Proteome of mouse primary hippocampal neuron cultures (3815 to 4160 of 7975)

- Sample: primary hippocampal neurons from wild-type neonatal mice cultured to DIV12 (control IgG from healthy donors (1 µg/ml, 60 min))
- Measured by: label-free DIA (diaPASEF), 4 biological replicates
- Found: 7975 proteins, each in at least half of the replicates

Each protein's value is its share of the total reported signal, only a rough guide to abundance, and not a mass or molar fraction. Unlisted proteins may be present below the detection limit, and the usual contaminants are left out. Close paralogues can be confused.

| gene name | amount (ppm) | found in |
| --- | --- | --- |
| Stat1 | 39 | 4/4 |
| Prdm8 | 39 | 4/4 |
| Calb1 | 39 | 4/4 |
| Eml1 | 39 | 4/4 |
| Prelid3a | 39 | 4/4 |
| Vamp3 | 39 | 4/4 |
| Gfm2 | 39 | 4/4 |
| Tbc1d10a | 39 | 4/4 |
| Nipa1 | 39 | 4/4 |
| Eif4enif1 | 39 | 4/4 |
| Rpl37 | 39 | 4/4 |
| Tab1 | 38 | 4/4 |
| Ptgr3 | 38 | 4/4 |
| Isca2 | 38 | 4/4 |
| Nme3 | 38 | 4/4 |
| Minpp1 | 38 | 4/4 |
| Acad11 | 38 | 4/4 |
| Tubg1 | 38 | 4/4 |
| Lmbrd2 | 38 | 4/4 |
| Tacc3 | 38 | 4/4 |
| C2cd4c | 38 | 4/4 |
| Clmn | 38 | 4/4 |
| Ufl1 | 38 | 4/4 |
| Sec14l2 | 38 | 4/4 |
| Rbm15 | 38 | 4/4 |
| Ube2z | 38 | 4/4 |
| Supt6h | 38 | 4/4 |
| Shisa9 | 38 | 4/4 |
| Dlgap1 | 38 | 4/4 |
| Tor1aip1 | 38 | 4/4 |
| Reps2 | 38 | 4/4 |
| Zw10 | 38 | 4/4 |
| Mgst1 | 38 | 4/4 |
| Wdr18 | 38 | 4/4 |
| Ppp1r13b | 38 | 4/4 |
| Dock10 | 38 | 4/4 |
| Smyd3 | 38 | 4/4 |
| Acbd6 | 38 | 4/4 |
| Nup54 | 38 | 4/4 |
| Slc9a1 | 38 | 4/4 |
| Tfg | 38 | 4/4 |
| Ttbk1 | 38 | 4/4 |
| Mrpl2 | 38 | 4/4 |
| SWISS-PROT:Q7Z794 | 38 | 4/4 |
| Spg7 | 38 | 4/4 |
| Iqgap2 | 38 | 4/4 |
| Pi4kb | 38 | 4/4 |
| Syt12 | 38 | 4/4 |
| Srpra | 38 | 4/4 |
| Maco1 | 38 | 4/4 |
| Dhrs4 | 38 | 4/4 |
| Fchsd2 | 38 | 4/4 |
| Senp3 | 38 | 4/4 |
| Brinp1 | 38 | 4/4 |
| Bag3 | 38 | 4/4 |
| Naga | 38 | 4/4 |
| Ccdc92 | 38 | 4/4 |
| Dab2ip | 38 | 4/4 |
| Lyrm7 | 38 | 4/4 |
| Ikbkg | 38 | 4/4 |
| Ltn1 | 38 | 4/4 |
| Nf2 | 38 | 4/4 |
| Xrcc5 | 38 | 4/4 |
| Pdcd4 | 38 | 4/4 |
| Arid1b | 38 | 4/4 |
| Coq7 | 38 | 4/4 |
| Fut11 | 38 | 4/4 |
| Rpgrip1l | 38 | 3/4 |
| Sptb | 38 | 4/4 |
| Pnck | 38 | 4/4 |
| Erg28 | 38 | 4/4 |
| Nup153 | 38 | 4/4 |
| Bcas3 | 38 | 4/4 |
| Eif4e2 | 38 | 4/4 |
| Arfgap2 | 38 | 4/4 |
| Me3 | 37 | 4/4 |
| Gna14 | 37 | 4/4 |
| Slc39a7 | 37 | 4/4 |
| Dcaf8 | 37 | 4/4 |
| Ufm1 | 37 | 2/4 |
| Scn1b | 37 | 4/4 |
| Ppil3 | 37 | 4/4 |
| Pcif1 | 37 | 4/4 |
| Syap1 | 37 | 4/4 |
| Osbpl5 | 37 | 4/4 |
| Afg3l1 | 37 | 4/4 |
| Mcm6 | 37 | 4/4 |
| Ints5 | 37 | 4/4 |
| Wdr54 | 37 | 4/4 |
| Paqr9 | 37 | 4/4 |
| Gpr107 | 37 | 4/4 |
| Rpp30 | 37 | 4/4 |
| Pbdc1 | 37 | 4/4 |
| Nudt8 | 37 | 4/4 |
| Sh3pxd2b | 37 | 4/4 |
| Porcn | 37 | 4/4 |
| Pcbp4 | 37 | 4/4 |
| Homer3 | 37 | 4/4 |
| Ahnak2 | 37 | 4/4 |
| Upf3b | 37 | 4/4 |
| Mtatp6 | 37 | 4/4 |
| Vps8 | 37 | 4/4 |
| Fbxo22 | 37 | 4/4 |
| Ppp4r4 | 37 | 4/4 |
| Tbc1d9b | 37 | 4/4 |
| Sez6 | 37 | 4/4 |
| Vamp7 | 37 | 4/4 |
| Ndufv3 | 37 | 4/4 |
| Lig3 | 37 | 4/4 |
| D17h6s53e | 37 | 4/4 |
| Sphkap | 37 | 4/4 |
| Heatr3 | 37 | 4/4 |
| Gns | 37 | 4/4 |
| Elapor2 | 37 | 4/4 |
| Ppif | 37 | 4/4 |
| Pak6 | 37 | 4/4 |
| Bltp2 | 37 | 4/4 |
| Ubqln4 | 37 | 4/4 |
| Tmem160 | 37 | 4/4 |
| Mlf2 | 37 | 4/4 |
| Msto1 | 37 | 4/4 |
| Tcf20 | 37 | 4/4 |
| Pigq | 37 | 4/4 |
| Zdhhc5 | 37 | 4/4 |
| Ppp2r2c | 37 | 4/4 |
| Vcan | 37 | 4/4 |
| Mbnl1 | 37 | 4/4 |
| Git2 | 37 | 4/4 |
| Gstz1 | 37 | 4/4 |
| Rtn4rl1 | 37 | 4/4 |
| Nhlrc2 | 37 | 4/4 |
| Clns1a | 37 | 4/4 |
| Lsm14b | 37 | 4/4 |
| Kcnma1 | 37 | 4/4 |
| Grhpr | 37 | 4/4 |
| Rtn4r | 37 | 4/4 |
| Lias | 37 | 4/4 |
| Cacnb4 | 37 | 4/4 |
| Bcas1 | 37 | 4/4 |
| Amt | 37 | 4/4 |
| Cr1l | 37 | 4/4 |
| Dgkh | 37 | 4/4 |
| Cnot3 | 37 | 4/4 |
| Rims2 | 37 | 4/4 |
| Ppp2cb | 36 | 4/4 |
| Inf2 | 36 | 4/4 |
| Pisd | 36 | 4/4 |
| Ccm2 | 36 | 4/4 |
| Gnl3l | 36 | 4/4 |
| Carmil3 | 36 | 4/4 |
| Tacc2 | 36 | 4/4 |
| Slc25a16 | 36 | 4/4 |
| Sema4d | 36 | 4/4 |
| Fig4 | 36 | 4/4 |
| Spats2 | 36 | 4/4 |
| Fkbp5 | 36 | 4/4 |
| Iws1 | 36 | 4/4 |
| Mettl16 | 36 | 4/4 |
| Xpnpep3 | 36 | 4/4 |
| Chd3 | 36 | 4/4 |
| Vps26c | 36 | 4/4 |
| Cog1 | 36 | 4/4 |
| Dhrs13 | 36 | 4/4 |
| Ubl5 | 36 | 4/4 |
| Nup155 | 36 | 4/4 |
| Arhgef26 | 36 | 4/4 |
| Slc26a6 | 36 | 4/4 |
| Tspan3 | 36 | 4/4 |
| Lrp1b | 36 | 4/4 |
| Ankrd34a | 36 | 4/4 |
| Iqcb1 | 36 | 4/4 |
| Ddx39a | 36 | 4/4 |
| Stard3nl | 36 | 4/4 |
| Cdk5rap3 | 36 | 4/4 |
| Myo1b | 36 | 4/4 |
| Dus2 | 36 | 4/4 |
| Coq3 | 36 | 4/4 |
| Gtf2f1 | 36 | 4/4 |
| Ppp4r2 | 36 | 4/4 |
| Chmp1b2 | 36 | 4/4 |
| Vars2 | 36 | 4/4 |
| Pbxip1 | 36 | 4/4 |
| Mcm4 | 36 | 4/4 |
| Tmem205 | 36 | 4/4 |
| Syt3 | 36 | 4/4 |
| Trmt2a | 36 | 4/4 |
| Rit2 | 36 | 4/4 |
| Disp2 | 36 | 4/4 |
| Dact3 | 36 | 4/4 |
| Ten1 | 36 | 3/4 |
| Oxnad1 | 36 | 4/4 |
| Os9 | 36 | 4/4 |
| Tle5 | 36 | 4/4 |
| Celf3 | 36 | 4/4 |
| Phip | 36 | 4/4 |
| Hdhd3 | 36 | 4/4 |
| Med30 | 35 | 4/4 |
| Iba57 | 35 | 4/4 |
| Ephx2 | 35 | 4/4 |
| Dpp9 | 35 | 4/4 |
| Tpgs1 | 35 | 4/4 |
| Elavl4 | 35 | 4/4 |
| Lims1 | 35 | 4/4 |
| Nufip2 | 35 | 4/4 |
| Sub1 | 35 | 4/4 |
| Syne1 | 35 | 4/4 |
| Ccdc90b | 35 | 3/4 |
| Pbrm1 | 35 | 4/4 |
| Adgrb1 | 35 | 4/4 |
| Tdg | 35 | 4/4 |
| Get4 | 35 | 4/4 |
| Ptk7 | 35 | 4/4 |
| Crbn | 35 | 4/4 |
| AW551984 | 35 | 4/4 |
| Mroh1 | 35 | 4/4 |
| Hypk | 35 | 4/4 |
| Tsen34 | 35 | 4/4 |
| Gnpat | 35 | 4/4 |
| Lamtor5 | 35 | 4/4 |
| Ankrd28 | 35 | 4/4 |
| Fxn | 35 | 4/4 |
| Ddhd1 | 35 | 4/4 |
| Slc39a11 | 35 | 3/4 |
| Sqle | 35 | 4/4 |
| Nectin2 | 35 | 4/4 |
| Nsg1 | 35 | 4/4 |
| Faap100 | 35 | 4/4 |
| Bace1 | 35 | 4/4 |
| Dcn | 35 | 3/4 |
| Mrps6 | 35 | 4/4 |
| Qrich1 | 35 | 4/4 |
| Ddx50 | 35 | 4/4 |
| Borcs7 | 35 | 4/4 |
| Snx32 | 35 | 4/4 |
| Pold3 | 35 | 3/4 |
| Dcun1d5 | 35 | 4/4 |
| Fn3krp | 35 | 4/4 |
| Rbm17 | 35 | 4/4 |
| Pik3r1 | 35 | 4/4 |
| Rimoc1 | 35 | 4/4 |
| Mmaa | 35 | 4/4 |
| Ngly1 | 35 | 4/4 |
| Oscp1 | 35 | 4/4 |
| Egln1 | 35 | 4/4 |
| Gspt2 | 35 | 4/4 |
| Kcna4 | 35 | 4/4 |
| Dkc1 | 35 | 4/4 |
| Smpd2 | 35 | 4/4 |
| Nemf | 35 | 4/4 |
| Scrib | 35 | 4/4 |
| Grin3a | 35 | 4/4 |
| Pnpla6 | 35 | 4/4 |
| Ints7 | 35 | 4/4 |
| Fzd3 | 35 | 4/4 |
| Mta3 | 35 | 4/4 |
| Atl3 | 35 | 4/4 |
| Gdpd5 | 35 | 4/4 |
| Pgm3 | 34 | 4/4 |
| Mavs | 34 | 4/4 |
| Hscb | 34 | 4/4 |
| Klhl9 | 34 | 4/4 |
| Tapt1 | 34 | 4/4 |
| Noc4l | 34 | 3/4 |
| Q91V76 | 34 | 4/4 |
| Usp11 | 34 | 4/4 |
| Lrrtm1 | 34 | 4/4 |
| Wwc1 | 34 | 4/4 |
| Abhd17c | 34 | 4/4 |
| Parva | 34 | 4/4 |
| Hexa | 34 | 4/4 |
| Spryd4 | 34 | 4/4 |
| Sap18 | 34 | 4/4 |
| Eif6 | 34 | 4/4 |
| Rftn2 | 34 | 4/4 |
| Twf2 | 34 | 4/4 |
| Kirrel3 | 34 | 3/4 |
| Enc1 | 34 | 4/4 |
| Csmd2 | 34 | 4/4 |
| Dchs2 | 34 | 4/4 |
| Blvra | 34 | 4/4 |
| Wnk1 | 34 | 4/4 |
| Trit1 | 34 | 4/4 |
| Pnp | 34 | 4/4 |
| Nde1 | 34 | 4/4 |
| Skic8 | 34 | 4/4 |
| Tmem121b | 34 | 4/4 |
| Abcd1 | 34 | 4/4 |
| Eepd1 | 34 | 4/4 |
| Tomm40l | 34 | 4/4 |
| Wdr81 | 34 | 4/4 |
| Rtn2 | 34 | 4/4 |
| Lsm14a | 34 | 4/4 |
| Chd5 | 34 | 4/4 |
| Ggact | 34 | 4/4 |
| Dop1a | 34 | 4/4 |
| Abca1 | 34 | 4/4 |
| Nudt5 | 34 | 4/4 |
| Epg5 | 34 | 4/4 |
| Stxbp3 | 34 | 4/4 |
| Unc45a | 34 | 4/4 |
| Hspa14 | 34 | 4/4 |
| Atxn1 | 34 | 4/4 |
| Tpst1 | 34 | 4/4 |
| Bnip3l | 34 | 4/4 |
| Ass1 | 34 | 4/4 |
| Gfpt2 | 34 | 4/4 |
| Slc4a3 | 34 | 4/4 |
| Fmnl1 | 34 | 4/4 |
| Dis3l2 | 34 | 4/4 |
| Rnaset2a/Rnaset2b | 34 | 4/4 |
| Nudt16l1 | 34 | 4/4 |
| Stx18 | 34 | 4/4 |
| Nav3 | 34 | 4/4 |
| Lysmd1 | 34 | 4/4 |
| Rab24 | 34 | 4/4 |
| Lrrn1 | 34 | 4/4 |
| Als2 | 34 | 4/4 |
| Jakmip1 | 34 | 4/4 |
| Chkb | 34 | 4/4 |
| Dsp | 34 | 4/4 |
| Hycc2 | 34 | 4/4 |
| Decr2 | 33 | 4/4 |
| Glb1 | 33 | 4/4 |
| Fgfr1 | 33 | 4/4 |
| Faim | 33 | 4/4 |
| Dusp12 | 33 | 4/4 |
| Bag2 | 33 | 4/4 |
| Plekhm2 | 33 | 4/4 |
| Slc12a2 | 33 | 4/4 |
| Zeb2 | 33 | 4/4 |
| Cdv3 | 33 | 4/4 |
| Aspscr1 | 33 | 4/4 |
| Abcb8 | 33 | 4/4 |
| Jph4 | 33 | 4/4 |
| Fmn2 | 33 | 4/4 |
| Dennd10 | 33 | 4/4 |
| Tmem245 | 33 | 4/4 |
| Fbxo6 | 33 | 4/4 |
| Setd7 | 33 | 4/4 |
| Tk2 | 33 | 4/4 |
| Gbe1 | 33 | 4/4 |
| Nifk | 33 | 4/4 |
| Tmem9b | 33 | 4/4 |
| Zfpl1 | 33 | 4/4 |
| Q3UE31 | 33 | 4/4 |
| Naa50 | 33 | 4/4 |